# PG 18:1_20:5

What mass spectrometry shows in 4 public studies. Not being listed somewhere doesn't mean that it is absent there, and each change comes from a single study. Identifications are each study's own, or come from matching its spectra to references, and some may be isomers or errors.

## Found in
liver (Mus musculus) — 3 studies
skeletal muscle (Danio rerio) — 1 study
adrenal gland (Mus musculus) — 1 study

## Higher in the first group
liver of 8-10 week old male C57BL/6J mice; Fads2 knockout vs wild type: 1.6-fold (n=3)
liver of adult male mice; chronic 10% CCl4 vs olive oil control: 4.3-fold (n=6)